## KRT19 (Keratin, type I cytoskeletal 19) in Homo sapiens (entries 1 to 293 of 879)

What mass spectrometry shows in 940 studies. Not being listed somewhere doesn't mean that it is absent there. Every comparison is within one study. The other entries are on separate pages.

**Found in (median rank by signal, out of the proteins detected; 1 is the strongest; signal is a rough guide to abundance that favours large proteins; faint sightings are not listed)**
- honeycomb cyst airway | rank 1 of 3500 (1 study)
- ABC-1 cells | rank 1 of 3300 (1 study)
- RERF-LC-KJ cells | rank 1 of 3300 (1 study)
- air-liquid interface bronchial epithelial cultures (Homo sapiens with Rhinovirus C) | rank 1 of 1900 (1 study)
- colon goblet cells | rank 2 of 6800 (1 study)
- bronchial epithelial cells (Homo sapiens with Severe acute respiratory syndrome-related coronavirus) | rank 2 of 5400 (1 study)
- bronchial epithelial cells (Homo sapiens with Severe acute respiratory syndrome coronavirus 2) | rank 2 of 5400 (1 study)
- transplanted colon organoids | rank 2 of 4700 (1 study)
- OE33 cells | rank 2 of 4600 (2 studies, 1 to 3)
- nasal epithelium ALI culture (Homo sapiens with Severe acute respiratory syndrome coronavirus 2) | rank 2 of 4300 (1 study)
- nasal epithelium ALI culture | rank 2 of 4300 (1 study)
- limbal epithelial stem cells | rank 2 of 4100 (1 study)
- bronchial epithelial cells | rank 2 of 3700 (3 studies, 1 to 5)
- craniopharyngioma | rank 2 of 3600 (1 study)
- EBC-1 cells | rank 3 of 7100 (1 study)
- HBEC3-KT cells | rank 3 of 4600 (1 study)
- hESC-derived organoids | rank 4 of 7200 (1 study)
- jejunal enteroids | rank 4 of 6700 (1 study)
- luminal progenitor cells | rank 4 of 5800 (1 study)
- pancreatic tumor epithelium | rank 3 of 3200 (1 study)
- AGS cells | rank 4 of 5300 (3 studies, 3 to 23)
- gastric cancer cell lines | rank 5 of 7500 (1 study)
- small airway | rank 3 of 2600 (1 study)
- alveolar type 2 epithelial cells | rank 3 of 2600 (1 study)
- epithelium overlying fibroblastic foci | rank 3 of 2500 (1 study)
- pancreatic β-like cell spheroids | rank 3 of 2400 (1 study)
- NUGC-4 cells | rank 3 of 2300 (1 study)
- amnion | rank 3 of 2100 (1 study)
- colon organoids | rank 4 of 3300 (3 studies, 3 to 7)
- lung airway cells | rank 3 of 1500 (1 study)
- MCF7 cells | rank 5 of 4000 (33 studies, middle half 4 to 10)
- pancreatic ductal adenocarcinoma cells | rank 3 of 1400 (1 study)
- H441 cells | rank 7 of 7600 (3 studies, 6 to 11)
- VM-Cub-1 cells | rank 4 of 2400 (1 study)
- 1411H cells | rank 4 of 2100 (1 study)
- OE19 cells | rank 5 of 3200 (1 study)
- enteroids | rank 7 of 6300 (1 study)
- SU.86.86 cells | rank 8 of 7900 (1 study)
- AsPC-1 cells | rank 6 of 4000 (3 studies, 5 to 9)
- HPAF-II cells | rank 5 of 2700 (3 studies, 2 to 750)
- CFPAC-1 cells | rank 5 of 2300 (1 study)
- KYSE-270 cells | rank 10 of 8300 (1 study)
- intrahepatic cholangiocarcinoma cell lines | rank 6 of 2700 (1 study)
- stem cell-derived islets | rank 8 of 4700 (1 study)
- prostate cancer organoids | rank 10 of 7100 (1 study)
- SK-BR-3 cells | rank 9 of 5600 (3 studies, 3 to 14)
- T47D cells | rank 8 of 4300 (8 studies, middle half 3 to 12)
- ileal surface epithelium | rank 4 of 1100 (1 study)
- Capan-2 cells | rank 8 of 3700 (2 studies, 2 to 13)
- intestinal organoid monolayers (Homo sapiens with microbial community) | rank 10 of 6300 (1 study)
- CuFi-5 cells | rank 8 of 3700 (1 study)
- HPAC cells | rank 9 of 4300 (2 studies, 7 to 11)
- RCC4 cells | rank 11 of 6300 (1 study)
- RMG-1 cells | rank 7 of 2500 (1 study)
- breast tumor | rank 8 of 3200 (9 studies, middle half 4 to 12)
- MDA-MB-468 cells | rank 12 of 6700 (3 studies, 5 to 37)
- colorectal cancer organoids | rank 10 of 4600 (4 studies, 5 to 87)
- SKOV3-IP1 cells | rank 12 of 6300 (1 study)
- BeWo b30 cells | rank 10 of 4000 (1 study)
- ileum | rank 10 of 3500 (1 study)
- PL45 cells | rank 9 of 2500 (1 study)
- EGI-1 cells | rank 15 of 5800 (1 study)
- esophageal epithelium | rank 10 of 2500 (1 study)
- MCF7 and T47D cells | rank 18 of 7400 (1 study)
- metastatic pancreatic ductal adenocarcinoma tumor | rank 18 of 7000 (1 study)
- Panc 10.05 cells | rank 16 of 5500 (1 study)
- rectal cancer | rank 14 of 4000 (1 study)
- intracellular in epithelial cells (Pseudomonas aeruginosa with Homo sapiens) | rank 15 of 4200 (1 study)
- embryo | rank 8 of 1200 (1 study)
- kidney tubules | rank 17 of 5000 (1 study)
- Calu-3 cells (Homo sapiens with Severe acute respiratory syndrome coronavirus 2) | rank 21 of 7400 (4 studies, 3 to 960)
- SW620 cells | rank 20 of 6500 (5 studies, 13 to 48)
- MFM223 and MDA-MB-231 cells | rank 21 of 6900 (1 study)
- maternal-fetal contact region | rank 9 of 1200 (1 study)
- lung tumor | rank 18 of 4700 (5 studies, 10 to 87)
- iPSC-derived cardiac cells | rank 22 of 6800 (1 study)
- KM12 cells | rank 20 of 5500 (2 studies, 8 to 32)
- trophoblast stem cells | rank 20 of 5200 (2 studies, 18 to 21)
- colorectal adenoma | rank 20 of 5200 (2 studies, 8 to 31)
- pancreatic duct-like organoids | rank 20 of 5200 (2 studies, 11 to 29)
- colorectal tumor | rank 18 of 4000 (5 studies, 7 to 240)
- MKN45 cells | rank 14 of 2400 (1 study)
- Caco-2 cells (Homo sapiens with Severe acute respiratory syndrome coronavirus 2) | rank 20 of 4900 (3 studies, 10 to 22)
- lung adenocarcinoma cells | rank 22 of 5600 (3 studies, 19 to 32)
- Huh7 cells (Homo sapiens with Severe acute respiratory syndrome coronavirus 2) | rank 19 of 4200 (1 study)
- ovarian tumor | rank 26 of 7300 (3 studies, 19 to 68)
- endometrial organoids | rank 10 of 1100 (1 study)
- HT-29 cells | rank 26 of 7100 (6 studies, 5 to 390)
- KM12C cells | rank 26 of 6800 (1 study)
- PANC-1 cells | rank 20 of 3800 (8 studies, middle half 17 to 30)
- patient-derived tumoroids | rank 26 of 6600 (1 study)
- jejunal mucosa | rank 26 of 6400 (1 study)
- intestinal epithelial cell monolayers | rank 24 of 5500 (1 study)
- nasal mucosa | rank 16 of 2400 (2 studies, 13 to 19)
- 3D intestinal model | rank 11 of 1100 (1 study)
- LS180 cells | rank 36 of 11000 (1 study)
- SCC-25 cells | rank 20 of 3300 (1 study)
- pancreatic tumor | rank 18 of 2600 (3 studies, 11 to 22)
- HPDE cells | rank 18 of 2500 (1 study)
- LS1034 cells | rank 32 of 7900 (1 study)
- 3D intestinal model (Homo sapiens with Entamoeba histolytica) | rank 13 of 1200 (1 study)
- alveoli | rank 14 of 1400 (1 study)
- DLD-1 cells | rank 26 of 4600 (7 studies, 16 to 64)
- H1975 cells | rank 21 of 3000 (1 study)
- terminal ileum | rank 15 of 1500 (1 study)
- chorionic villi | rank 13 of 1100 (2 studies, 7 to 19)
- OVCAR-3 cells | rank 33 of 7300 (3 studies, 7 to 48)
- BT-474 cells | rank 30 of 5800 (4 studies, 6 to 42)
- C3A cells | rank 23 of 3400 (1 study)
- olfactory mucosa | rank 23 of 3300 (1 study)
- bile duct | rank 21 of 2800 (2 studies, 20 to 22)
- OECM-1 cells | rank 33 of 6700 (1 study)
- SW1990 cells | rank 34 of 7000 (1 study)
- ovarian carcinoma | rank 27 of 4400 (1 study)
- BT12 cells | rank 20 of 2400 (1 study)
- HCT116 cells | rank 31 of 5400 (29 studies, middle half 15 to 73)
- RT-112 cells | rank 22 of 2600 (2 studies, 20 to 23)
- colon cancer cells | rank 34 of 6100 (1 study)
- small intestine epithelium | rank 13 of 890 (1 study)
- SW1463 cells | rank 41 of 8600 (1 study)
- H226 cells | rank 25 of 3100 (1 study)
- placenta | rank 18 of 1600 (3 studies, 14 to 260)
- duodenum | rank 16 of 1300 (2 studies, 15 to 18)
- low-grade serous ovarian carcinoma cell lines | rank 34 of 5500 (1 study)
- chorionic villus | rank 12 of 680 (1 study)
- BxPC-3 cells | rank 18 of 1300 (2 studies, 2 to 33)
- head and neck squamous cell carcinoma tumor | rank 46 of 9200 (1 study)
- gastric tumor tissue | rank 19 of 1500 (1 study)
- ocular surface | rank 20 of 1600 (1 study)
- Caco-2 cells | rank 30 of 3600 (6 studies, 4 to 110)
- induced hepatocytes | rank 39 of 5900 (1 study)
- jejunal enterocytes | rank 40 of 6200 (1 study)
- VL-17A cells | rank 40 of 6100 (1 study)
- OKF6/TERT1 cells | rank 33 of 4100 (1 study)
- HaCaT cells | rank 23 of 2000 (8 studies, middle half 11 to 36)
- SW480 and SW620 cells | rank 32 of 3700 (1 study)
- DU145 cells | rank 42 of 6200 (2 studies, 25 to 59)
- PSN1 cells | rank 51 of 8900 (1 study)
- esophagus | rank 29 of 2800 (6 studies, 5 to 68)
- GP2d cells | rank 44 of 6200 (1 study)
- ascending colon | rank 27 of 2300 (1 study)
- tumor | rank 45 of 6200 (1 study)
- distal colon | rank 23 of 1600 (1 study)
- metastatic tumor | rank 27 of 2100 (1 study)
- iPSC-derived podocytes | rank 36 of 3400 (1 study)
- NCI-H1975 cells | rank 46 of 5500 (2 studies, 14 to 78)
- SUIT-2.028 cells | rank 27 of 1700 (1 study)
- NCI-H1568 cells | rank 55 of 7200 (1 study)
- placental villi | rank 37 of 3200 (1 study)
- breast cell lines | rank 32 of 2300 (1 study)
- BPH1 cells | rank 27 of 1600 (1 study)
- placental villi (Homo sapiens with Zika virus) | rank 39 of 3200 (1 study)
- PC-3 cells | rank 48 of 4900 (10 studies, middle half 26 to 150)
- oral squamous cell carcinoma | rank 50 of 4600 (1 study)
- SNU-C5 cells (Homo sapiens with Escherichia coli) | rank 72 of 9100 (1 study)
- sweat | rank 24 of 920 (2 studies, 22 to 25)
- urothelial tumoroids | rank 48 of 3800 (1 study)
- Ishikawa cells | rank 49 of 3900 (1 study)
- urothelial tumor cells | rank 48 of 3700 (1 study)
- proximal colon | rank 31 of 1600 (1 study)
- placenta barrier model | rank 66 of 7000 (1 study)
- choroid plexus organoids | rank 66 of 6300 (1 study)
- TT cells | rank 76 of 8100 (1 study)
- kidney stone | rank 17 of 400 (1 study)
- SW48 cells | rank 50 of 3400 (1 study)
- thyroid gland | rank 55 of 4000 (3 studies, 21 to 78)
- NIH:OVCAR-3 cells | rank 64 of 4900 (1 study)
- SNU-C5 cells | rank 82 of 8000 (1 study)
- trophectoderm stem cells | rank 51 of 3000 (1 study)
- colon | rank 51 of 2700 (9 studies, middle half 26 to 84)
- lentoid bodies | rank 91 of 8700 (1 study)
- KM12SM cells | rank 80 of 6700 (1 study)
- MCF7-TR cells | rank 35 of 1300 (1 study)
- exocrine pancreas parenchyma | rank 49 of 2500 (1 study)
- liver microtissues | rank 36 of 1300 (1 study)
- MDA-MB-415 cells | rank 64 of 4000 (1 study)
- pancreatic cancer cells | rank 85 of 7000 (2 studies, 73 to 97)
- pancreatic islets | rank 62 of 3600 (3 studies, 42 to 130)
- podocytes | rank 54 of 2700 (2 studies, 17 to 91)
- SW480 cells | rank 85 of 6500 (9 studies, middle half 20 to 590)
- lung | rank 57 of 2900 (12 studies, middle half 27 to 100)
- SK-OV-3 cells | rank 74 of 4400 (4 studies, 44 to 870)
- cytotrophoblast progenitor cells | rank 63 of 2900 (1 study)
- upper respiratory tract swabs (Homo sapiens with Severe acute respiratory syndrome coronavirus 2) | rank 41 of 1200 (1 study)
- thrombus | rank 57 of 2300 (1 study)
- saliva (microbial community with Homo sapiens) | rank 42 of 1200 (2 studies, 32 to 52)
- urinary bladder | rank 81 of 4600 (1 study)
- lymph node | rank 54 of 2000 (1 study)
- HepG2 cells | rank 96 of 6300 (18 studies, middle half 63 to 160)
- HepAD38 cells | rank 81 of 4400 (1 study)
- SUIT-2 cells | rank 62 of 2500 (1 study)
- CaOV3 cells | rank 90 of 5000 (1 study)
- colon mucosa | rank 78 of 3700 (4 studies, 19 to 230)
- KM12L4a cells | rank 100 of 5600 (1 study)
- pancreatic neuroendocrine neoplasm | rank 120 of 7000 (1 study)
- HCC1937 cells | rank 91 of 4100 (1 study)
- primary hepatocytes | rank 110 of 5400 (2 studies, 74 to 140)
- nasal secretions | rank 54 of 1400 (1 study)
- breast | rank 69 of 2300 (6 studies, 30 to 310)
- HGEK-16 gingival keratinocytes (Homo sapiens with Aggregatibacter aphrophilus with Aggregatibacter actinomycetemcomitans) | rank 84 of 3300 (1 study)
- HGEK-16 gingival keratinocytes | rank 81 of 3100 (1 study)
- PC-3 and PC-3M cells | rank 75 of 2600 (1 study)
- HGEK-16 gingival keratinocytes (Homo sapiens with Aggregatibacter actinomycetemcomitans) | rank 85 of 3300 (1 study)
- pancreatic cancer cell lines | rank 88 of 3500 (1 study)
- buccal epithelial cells | rank 33 of 440 (1 study)
- hair shaft | rank 33 of 440 (1 study)
- iPSC-derived myoblasts | rank 120 of 5700 (1 study)
- PANC-1 and stellate cell co-culture | rank 75 of 2200 (1 study)
- BT-20 cells | rank 130 of 6000 (2 studies, 17 to 230)
- cultured cancer cells | rank 160 of 8300 (1 study)
- MDA-MB-231 cells | rank 110 of 4100 (30 studies, middle half 55 to 280)
- trophectoderm-like cells | rank 160 of 8600 (1 study)
- Huh7 cells | rank 140 of 6700 (10 studies, middle half 33 to 440)
- prostate cancer cells | rank 120 of 4500 (4 studies, 21 to 240)
- Merkel cell carcinoma xenograft tumor (Homo sapiens with Mus musculus) | rank 180 of 11000 (1 study)
- mammary epithelial and breast cancer cell lines | rank 120 of 4300 (1 study)
- HGEK-16 gingival keratinocytes (Homo sapiens with Aggregatibacter aphrophilus) | rank 100 of 3300 (1 study)
- sputum | rank 78 of 1800 (3 studies, 76 to 160)
- BE(2)-C cells | rank 160 of 7400 (1 study)
- NCM460 cells | rank 68 of 1300 (1 study)
- LS174T cells | rank 130 of 4700 (2 studies, 30 to 230)
- mammary gland | rank 59 of 950 (1 study)
- embryoid bodies | rank 170 of 7200 (1 study)
- PEO1 cells | rank 160 of 6300 (1 study)
- A549 cells (Homo sapiens with Severe acute respiratory syndrome coronavirus 2) | rank 140 of 4500 (3 studies, 130 to 690)
- hepatic progenitor cells | rank 120 of 3400 (1 study)
- fibroblastic foci | rank 100 of 2700 (1 study)
- A549 cells (Homo sapiens with Influenza A virus) | rank 170 of 7100 (4 studies, 110 to 1200)
- kidney organoids | rank 120 of 3500 (1 study)
- H292 cells | rank 90 of 1700 (1 study)
- pancreas | rank 130 of 3600 (6 studies, 4 to 570)
- iPSC-derived cardioids | rank 150 of 4600 (1 study)
- gingival crevicular fluid (Homo sapiens with microbial community) | rank 110 of 2500 (1 study)
- bile | rank 100 of 2000 (2 studies, 93 to 110)
- HCT-15 cells | rank 170 of 5900 (2 studies, 150 to 200)
- epidermal keratinocytes | rank 120 of 2900 (3 studies, 30 to 140)
- nucleus pulposus | rank 67 of 830 (1 study)
- meibomian gland carcinoma cells | rank 160 of 3800 (1 study)
- HepaRG cells | rank 120 of 2100 (2 studies, 24 to 220)
- gingiva | rank 99 of 1400 (1 study)
- pancreatic stroma | rank 120 of 2000 (1 study)
- dermis | rank 110 of 1500 (2 studies, 100 to 120)
- kidney tubulointerstitium | rank 230 of 6800 (1 study)
- prostate | rank 140 of 2500 (5 studies, 12 to 220)
- Caki-1 cells | rank 130 of 2200 (1 study)
- mammary xenograft tumor (Homo sapiens with Mus musculus) | rank 260 of 8100 (1 study)
- 22Rv1 cells | rank 210 of 5200 (7 studies, 58 to 1500)
- tubulointerstitium | rank 100 of 1300 (1 study)
- umbilical vein endothelial cells | rank 180 of 3700 (2 studies, 150 to 220)
- MDA-MB-231-LM2 cells | rank 220 of 5600 (1 study)
- T24 cells | rank 160 of 3000 (3 studies, 32 to 810)
- stem cell-derived cerebral organoids | rank 220 of 5600 (1 study)
- tear fluid and conjunctival cells | rank 99 of 1100 (1 study)
- tear fluid | rank 130 of 1800 (7 studies, 25 to 590)
- OV231 cells | rank 260 of 7200 (1 study)
- pancreatic tumor stroma | rank 140 of 1900 (1 study)
- skin organoid epidermis | rank 270 of 7100 (1 study)
- pluripotent stem cells | rank 240 of 5600 (1 study)
- lung fibroblasts on scaffold | rank 66 of 390 (1 study)
- HPNE cells | rank 240 of 4900 (1 study)
- oral squamous cell carcinoma tissue | rank 140 of 1700 (1 study)
- iPSC-derived cardiomyocytes | rank 230 of 4600 (8 studies, middle half 34 to 500)
- kidney | rank 180 of 2700 (8 studies, middle half 140 to 200)
- NP/inner annulus fibrosus | rank 110 of 990 (1 study)
- intestine | rank 160 of 2200 (1 study)
- endometrium | rank 240 of 4000 (1 study)
- stem cell-derived cardiomyocyte aggregates | rank 240 of 4000 (1 study)
- MIA PaCa-2 cells | rank 270 of 5000 (10 studies, middle half 160 to 350)
- H460 cells | rank 270 of 4800 (2 studies, 25 to 510)
- decidua | rank 170 of 1900 (1 study)
- MCF10A cells | rank 310 of 6500 (4 studies, 56 to 320)
- visceral adipose tissue | rank 190 of 2300 (3 studies, 160 to 1300)
- Calu-3 cells | rank 340 of 7400 (2 studies, 3 to 680)
- triple-negative breast cancer cells | rank 190 of 2300 (1 study)
- epiretinal membrane | rank 140 of 1200 (1 study)
- SiHa cells | rank 150 of 1400 (1 study)
- hepatocyte-like cells | rank 230 of 3300 (1 study)
- teratoma | rank 240 of 3400 (1 study)
- induced pluripotent stem cells | rank 340 of 6700 (19 studies, middle half 250 to 700)
- inner limiting membrane | rank 110 of 670 (1 study)
- nasopharyngeal swab (Homo sapiens with Severe acute respiratory syndrome coronavirus 2) | rank 43 of 100 (1 study)
- exocrine pancreas | rank 330 of 5800 (2 studies, 26 to 630)
- vagina (microbial community with Homo sapiens) | rank 98 of 520 (1 study)
- kidney cortex | rank 250 of 3100 (3 studies, 210 to 1800)
- liver endothelial cells | rank 410 of 8400 (1 study)
- A549 cells (Homo sapiens with Human adenovirus C serotype 5) | rank 330 of 5600 (1 study)
- epidermis | rank 170 of 1400 (4 studies, 28 to 520)
- Flp-In T-REx 293 cells | rank 420 of 8300 (1 study)
- cervix | rank 100 of 460 (1 study)
- seminal vesicle | rank 200 of 1800 (1 study)
- iPS cells | rank 270 of 3400 (5 studies, 260 to 320)
- A549 cells | rank 380 of 6200 (21 studies, middle half 140 to 690)
- HCCLM3 cells | rank 370 of 5800 (1 study)